## Proteins captured by an alkyne-tagged sofosbuvir probe (100 µM) versus DMSO in human HEK293T cells

Sofosbuvir is a phosphoramidate (ProTide) prodrug against hepatitis C. Cells convert it through a cyclic intermediate into a uridine monophosphate analogue, which is then phosphorylated to the active triphosphate. Living HEK293T cells were treated with an alkyne-bearing sofosbuvir analogue or with DMSO. Labelled proteins were then attached to a tag by click chemistry, enriched and quantified, so proteins higher with the probe are candidates for covalent modification by sofosbuvir-derived metabolites.

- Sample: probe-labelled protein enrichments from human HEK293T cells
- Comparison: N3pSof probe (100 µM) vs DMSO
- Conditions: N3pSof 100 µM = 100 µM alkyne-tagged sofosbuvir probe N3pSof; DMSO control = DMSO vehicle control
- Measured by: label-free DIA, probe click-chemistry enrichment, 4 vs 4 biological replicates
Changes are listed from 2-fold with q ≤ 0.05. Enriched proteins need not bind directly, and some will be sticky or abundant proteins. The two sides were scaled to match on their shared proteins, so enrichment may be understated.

Of 6292 proteins tested, 62 were enriched.

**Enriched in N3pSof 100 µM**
PTGES2: 30x, 4/4 agree; CES3: 21x, 4/4 agree; AIG1: 16x, 4/4 agree; CTSA: 16x, 4/4 agree; ABHD6: 15x, 4/4 agree; Carboxypeptidase (B3KW79): 13x, 4/4 agree; CTSB: 12x, 4/4 agree; MMAA: 8.7x, 4/4 agree; CFDP1: 7.4x, 4/4 agree; LIPE: 6.8x, 4/4 agree; CTSV: 6.2x, 4/4 agree; CYP2J2: 5.8x, 4/4 agree; PCNP: 4.7x, 4/4 agree; STMN1: 4x, 4/4 agree; SCPEP1: 3.8x, 4/4 agree; CLN5: 3.8x, 4/4 agree; PDCD5: 3.3x, 4/4 agree; CTSC: 3x, 4/4 agree; NSFL1C: 2.9x, 4/4 agree; CTSD: 2.8x, 4/4 agree; SGSH: 2.7x, 4/4 agree; ALDH1B1: 2.6x, 4/4 agree.
Alpha-mannosidase (Q59E90): 2.5x, 4/4 agree; PRXL2A: 2.5x, 4/4 agree; LIPA: 2.5x, 4/4 agree; PLBD2: 2.4x, 4/4 agree; P4HB: 2.4x, 4/4 agree; GSTO1: 2.2x, 4/4 agree; MAU2: 2.2x, 4/4 agree; MFSD1: 2.2x, 4/4 agree; EMC10: 2.1x, 4/4 agree; PLD3: 2.1x, 4/4 agree; DPH6: 2.1x, 4/4 agree; ACP2: 2.1x, 4/4 agree; PPME1: 2.1x, 4/4 agree; cDNA FLJ54057, highly similar to Neutral alpha-glucosidase AB (B4DSM6): 2x, 4/4 agree; ABHD11: 2x, 4/4 agree; PLIN3: 2x, 4/4 agree; SCARB2: 2x, 4/4 agree.

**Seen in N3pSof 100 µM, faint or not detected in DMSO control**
ETAA1: 4/4 replicates; CES2: 4/4 replicates; NAT9: 4/4 replicates; CLCN5: 4/4 replicates; ACHE: 4/4 replicates; SNAP29: 4/4 replicates; CTSF: 4/4 replicates; PRKAB2: 4/4 replicates; PLA2G15: 4/4 replicates; ITSN1: 4/4 replicates; SQSTM1: 4/4 replicates; CDV3: 4/4 replicates; ZNF654: 4/4 replicates; MPHOSPH9: 4/4 replicates; PNPLA4: 4/4 replicates; SLC43A2: 4/4 replicates; PRCC: 4/4 replicates; ADCK2: 4/4 replicates; BBS9: 4/4 replicates; AK3: 4/4 replicates; IAH1: 4/4 replicates; TMEM87A: 4/4 replicates.
INTS15: 4/4 replicates.

Many of the most enriched proteins are serine hydrolases, including carboxylesterases CES3 and CES2, ABHD6, hormone-sensitive lipase, acetylcholinesterase and the lysosomal protective protein CTSA, alongside several cathepsins. CTSA and carboxylesterases are known to activate ProTide prodrugs, so part of the capture may come from enzymes that process the probe. Enrichment shows that a protein carries the probe, but it does not by itself tell whether the attachment is enzymatic or chemical.